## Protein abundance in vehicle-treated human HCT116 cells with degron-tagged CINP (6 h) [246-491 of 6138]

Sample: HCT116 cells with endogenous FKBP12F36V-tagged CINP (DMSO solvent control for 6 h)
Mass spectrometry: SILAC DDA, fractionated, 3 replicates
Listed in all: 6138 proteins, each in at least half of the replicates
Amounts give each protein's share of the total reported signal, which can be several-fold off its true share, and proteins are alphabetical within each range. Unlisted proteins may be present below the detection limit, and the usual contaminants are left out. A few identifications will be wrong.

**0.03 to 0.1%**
ABCE1 (ATP-binding cassette sub-family E member 1); ABHD10 (Palmitoyl-protein thioesterase ABHD10, mitochondrial); ACIN1 (Apoptotic chromatin condensation inducer 1); ADAR (Double-stranded RNA-specific adenosine deaminase); AFG3L2 (Mitochondrial inner membrane m-AAA protease component AFG3L2); ALDH1A3 (Retinaldehyde dehydrogenase 3); ALYREF (THO complex subunit 4); ANP32A (Acidic leucine-rich nuclear phosphoprotein 32 family member A); ANXA3 (Annexin A3); APEX1 (DNA repair nuclease/redox regulator APEX1); APRT (Adenine phosphoribosyltransferase); ARCN1 (Coatomer subunit delta); ASNS (Asparagine synthetase [glutamine-hydrolyzing]); ATAD3B (ATPase family AAA domain-containing protein 3B); ATP1B3 (Sodium/potassium-transporting ATPase subunit beta-3); B4DLN1 (Mitochondrial dicarboxylate carrier).
BANF1 (Barrier-to-autointegration factor); BAZ1A (Bromodomain adjacent to zinc finger domain protein 1A); BCLAF1 (Bcl-2-associated transcription factor 1); C1QBP (Complement component 1 Q subcomponent-binding protein, mitochondrial); CA2 (Carbonic anhydrase 2); CACYBP (Calcyclin-binding protein); CAD (Multifunctional protein CAD); CALR (Calreticulin); CAND1 (Cullin-associated NEDD8-dissociated protein 1); CARS1 (Cysteine--tRNA ligase, cytoplasmic); CCAR2 (Cell cycle and apoptosis regulator protein 2); CCDC168 (Leucine-rich repeat transmembrane protein CCDC168); CD44 (CD44 antigen); CDC37 (Hsp90 co-chaperone Cdc37); CHD4 (Chromodomain-helicase-DNA-binding protein 4); COPA (Coatomer subunit alpha).
COPB1 (Coatomer subunit beta); COPG1 (Coatomer subunit gamma-1); COX4I1 (Cytochrome c oxidase subunit 4 isoform 1, mitochondrial); CRABP2 (Cellular retinoic acid-binding protein 2); CSE1L (Exportin-2); CTNND1 (Catenin delta-1); CYC1 (Cytochrome c1, heme protein, mitochondrial); DARS1 (Aspartate--tRNA ligase, cytoplasmic); DBN1 (Drebrin); DCTPP1 (dCTP pyrophosphatase 1); DDB1 (DNA damage-binding protein 1); DDT/DDTL (D-dopachrome decarboxylase); DDX17 (Probable ATP-dependent RNA helicase DDX17); DDX24 (ATP-dependent RNA helicase DDX24); DDX39B (Spliceosome RNA helicase DDX39B); DDX42 (ATP-dependent RNA helicase DDX42).
DDX46 (Probable ATP-dependent RNA helicase DDX46); DHX30 (ATP-dependent RNA helicase DHX30); DKC1 (H/ACA ribonucleoprotein complex subunit DKC1); DLAT (Dihydrolipoyllysine-residue acetyltransferase component of pyruvate dehydrogenase complex, mitochondrial); DLD (Dihydrolipoyl dehydrogenase, mitochondrial); DNM1L (Dynamin-1-like protein); DSG2 (Desmoglein-2); DSP (Desmoplakin); EEF1B2 (Elongation factor 1-beta); EEF1D (Elongation factor 1-delta); EIF2S1 (Eukaryotic translation initiation factor 2 subunit 1); EIF2S3/EIF2S3B (Eukaryotic translation initiation factor 2 subunit 3); EIF3F (Eukaryotic translation initiation factor 3 subunit F); EIF3G (Eukaryotic translation initiation factor 3 subunit G); EIF3L (Eukaryotic translation initiation factor 3 subunit L); EIF4B (Eukaryotic translation initiation factor 4B).
EIF4G1 (Eukaryotic translation initiation factor 4 gamma 1); EIF5B (Eukaryotic translation initiation factor 5B); EMD (Emerin); ETFA (Electron transfer flavoprotein subunit alpha, mitochondrial); ETFB (Electron transfer flavoprotein subunit beta); FARSB (Phenylalanine--tRNA ligase beta subunit); FEN1 (Flap endonuclease 1); FKBP4 (Peptidyl-prolyl cis-trans isomerase FKBP4); FTSJ3 (pre-rRNA 2'-O-ribose RNA methyltransferase FTSJ3); FUBP1 (Far upstream element-binding protein 1); G3BP1 (Ras GTPase-activating protein-binding protein 1); G6PD (Glucose-6-phosphate 1-dehydrogenase); GEMIN5 (Gem-associated protein 5); GMPS (GMP synthase [glutamine-hydrolyzing]); GNL3 (Guanine nucleotide-binding protein-like 3); GOT1 (Aspartate aminotransferase, cytoplasmic).
GRPEL1 (GrpE protein homolog 1, mitochondrial); GTPBP4 (GTP-binding protein 4); H0YHG0 (DnaJ homolog subfamily C member 14); H2BC21 (Histone H2B type 2-E); HADHA (Trifunctional enzyme subunit alpha, mitochondrial); HADHB (Trifunctional enzyme subunit beta, mitochondrial); HDGF (Hepatoma-derived growth factor); HK1 (Hexokinase-1); HMGA1 (High mobility group protein HMG-I/HMG-Y); HMGB2 (High mobility group protein B2); HMGN3 (High mobility group nucleosome-binding domain-containing protein 3); HNRNPF (Heterogeneous nuclear ribonucleoprotein F); HNRNPH1 (Heterogeneous nuclear ribonucleoprotein H); HSD17B10 (3-hydroxyacyl-CoA dehydrogenase type-2); HSPB1 (Heat shock protein beta-1); ILF2 (Interleukin enhancer-binding factor 2).
ISYNA1 (Inositol-3-phosphate synthase 1); ITPRID2 (Protein ITPRID2); KARS1 (Lysine--tRNA ligase); KHDRBS1 (KH domain-containing, RNA-binding, signal transduction-associated protein 1); KIF5B (Kinesin-1 heavy chain); KPNA2 (Importin subunit alpha-1); LAP3 (Cytosol aminopeptidase); LARS1 (Leucine--tRNA ligase, cytoplasmic); LETM1 (Mitochondrial proton/calcium exchanger protein); LMNB1 (Lamin-B1); LRRC47 (Leucine-rich repeat-containing protein 47); LRRC59 (Leucine-rich repeat-containing protein 59); MAGEB2 (Melanoma-associated antigen B2); MCM2 (DNA replication licensing factor MCM2); MCM5 (DNA replication licensing factor MCM5); MCM6 (DNA replication licensing factor MCM6).
MDH1 (Malate dehydrogenase, cytoplasmic); METAP1 (Methionine aminopeptidase 1); MTHFD1L (Monofunctional C1-tetrahydrofolate synthase, mitochondrial); MYOF (Myoferlin); NAA15 (N-alpha-acetyltransferase 15, NatA auxiliary subunit); NARS1 (Asparagine--tRNA ligase, cytoplasmic); NASP (Nuclear autoantigenic sperm protein); NAT10 (RNA cytidine acetyltransferase); NOLC1 (Nucleolar and coiled-body phosphoprotein 1); NOP2 (28S rRNA (cytosine(4447)-C(5))-methyltransferase); NOP58 (Nucleolar protein 58); NPEPPS (Puromycin-sensitive aminopeptidase); NUDT5 (ADP-sugar pyrophosphatase); OAT (Ornithine aminotransferase, mitochondrial); OLA1 (Obg-like ATPase 1); PABPC4 (Polyadenylate-binding protein).
PAICS (Bifunctional phosphoribosylaminoimidazole carboxylase/phosphoribosylaminoimidazole succinocarboxamide synthetase); PDCD6IP (Programmed cell death 6-interacting protein); PDIA6 (Protein disulfide-isomerase A6); PDS5A (Sister chromatid cohesion protein PDS5 homolog A); PFN1 (Profilin-1); PGAM5 (Serine/threonine-protein phosphatase PGAM5, mitochondrial); PGD (6-phosphogluconate dehydrogenase, decarboxylating); PGRMC1 (Membrane-associated progesterone receptor component 1); PHB2 (Prohibitin-2); PLS3 (Plastin-3); POR (NADPH--cytochrome P450 reductase); PPA1 (Inorganic pyrophosphatase); PPP1CA (Serine/threonine-protein phosphatase PP1-alpha catalytic subunit); PRDX4 (Peroxiredoxin-4); PRDX5 (Peroxiredoxin-5, mitochondrial); PRKCSH (Glucosidase 2 subunit beta).
PSAT1 (Phosphoserine aminotransferase); PSMA1 (Proteasome subunit alpha type-1); PSMA3 (Proteasome subunit alpha type-3); PSMA6 (Proteasome subunit alpha type-6); PSMA7 (Proteasome subunit alpha type-7); PSMC1 (26S proteasome regulatory subunit 4); PSMC2 (26S proteasome regulatory subunit 7); PSMC3 (26S proteasome regulatory subunit 6A); PSMC5 (26S proteasome regulatory subunit 8); PSMD1 (26S proteasome non-ATPase regulatory subunit 1); PSMD11 (26S proteasome non-ATPase regulatory subunit 11); PSMD13 (26S proteasome non-ATPase regulatory subunit 13); PSMD6 (26S proteasome non-ATPase regulatory subunit 6); PSPC1 (Paraspeckle component 1); PTBP1 (Polypyrimidine tract-binding protein 1); PYCR1 (Pyrroline-5-carboxylate reductase 1, mitochondrial).
QARS1 (Glutamine--tRNA ligase); RAB11B (Ras-related protein Rab-11B); RAB1A (Ras-related protein Rab-1A); RAB7A (Ras-related protein Rab-7a); RACK1 (Small ribosomal subunit protein RACK1); RAD23B (UV excision repair protein RAD23 homolog B); RAN (GTP-binding nuclear protein Ran); RANGAP1 (Ran GTPase-activating protein 1); RBBP4 (Histone-binding protein RBBP4); RBM14 (RNA-binding protein 14); RBM25 (RNA-binding protein 25); RBMX (RNA-binding motif protein, X chromosome); RCC1 (Regulator of chromosome condensation); RHOA (Transforming protein RhoA); RPL10 (Large ribosomal subunit protein uL16); RPL12 (Large ribosomal subunit protein uL11).
RPL13 (Large ribosomal subunit protein eL13); RPL13A (Large ribosomal subunit protein uL13); RPL15 (Large ribosomal subunit protein eL15); RPL17 (Large ribosomal subunit protein uL22); RPL19 (Large ribosomal subunit protein eL19); RPL23 (Large ribosomal subunit protein uL14); RPL23A (Large ribosomal subunit protein uL23); RPL24 (Large ribosomal subunit protein eL24); RPL26 (Large ribosomal subunit protein uL24); RPL27 (Large ribosomal subunit protein eL27); RPL27A (Large ribosomal subunit protein uL15); RPL28 (Large ribosomal subunit protein eL28); RPL32 (Large ribosomal subunit protein eL32); RPL36 (Large ribosomal subunit protein eL36); RPL7A (Large ribosomal subunit protein eL8); RPL8 (Large ribosomal subunit protein uL2).
RPL9 (Large ribosomal subunit protein uL6); RPLP2 (Large ribosomal subunit protein P2); RPS11 (Small ribosomal subunit protein uS17); RPS13 (Small ribosomal subunit protein uS15); RPS14 (Small ribosomal subunit protein uS11); RPS16 (Small ribosomal subunit protein uS9); RPS17 (Small ribosomal subunit protein eS17); RPS27 (Small ribosomal subunit protein eS27); RPS6 (Small ribosomal subunit protein eS6); RPS7 (Small ribosomal subunit protein eS7); RRBP1 (Ribosome-binding protein 1); RUVBL2 (RuvB-like 2); SAFB (Scaffold attachment factor B1); SDHA (Succinate dehydrogenase [ubiquinone] flavoprotein subunit, mitochondrial); SEPTIN9 (Septin-9); SF3A1 (Splicing factor 3A subunit 1).
SF3B2 (Splicing factor 3B subunit 2); SF3B3 (Splicing factor 3B subunit 3); SLC1A5 (Neutral amino acid transporter B(0)); SLC25A3 (Solute carrier family 25 member 3); SLC2A1 (Solute carrier family 2, facilitated glucose transporter member 1); SLC3A2 (Amino acid transporter heavy chain SLC3A2); SMARCC1 (SWI/SNF complex subunit SMARCC1); SMC1A (Structural maintenance of chromosomes protein 1A); SMC3 (Structural maintenance of chromosomes protein 3); SORD (Sorbitol dehydrogenase); SRRT (Serrate RNA effector molecule homolog); SRSF3 (Serine/arginine-rich splicing factor 3); SRSF7 (Serine/arginine-rich splicing factor 7); SSB (Lupus La protein); ST13/ST13P4/ST13P5 (Hsc70-interacting protein); SUPT16H (FACT complex subunit SPT16).
TARS1 (Threonine--tRNA ligase 1, cytoplasmic); TCOF1 (Treacle protein); TFRC (Transferrin receptor protein 1); THRAP3 (Thyroid hormone receptor-associated protein 3); TMPO (Lamina-associated polypeptide 2, isoform alpha); TOMM40 (Mitochondrial import receptor subunit TOM40 homolog); TPD52L2 (Tumor protein D54); TPT1 (Translationally-controlled tumor protein); TRIM72 (Tripartite motif-containing protein 72); U2AF2 (Splicing factor U2AF 65 kDa subunit); U2SURP (U2 snRNP-associated SURP motif-containing protein); UBE2L3/UBE2L5 (Ubiquitin-conjugating enzyme E2 L3); UBE2N/UBE2NL (Ubiquitin-conjugating enzyme E2 N); USO1 (General vesicular transport factor p115); USP7 (Ubiquitin carboxyl-terminal hydrolase 7); VAPA (Vesicle-associated membrane protein-associated protein A).
VAT1 (Synaptic vesicle membrane protein VAT-1 homolog); VDAC2 (Non-selective voltage-gated ion channel VDAC2); WDR1 (WD repeat-containing protein 1); XPO1 (Exportin-1); YARS1 (Tyrosine--tRNA ligase, cytoplasmic); YWHAG (14-3-3 protein gamma).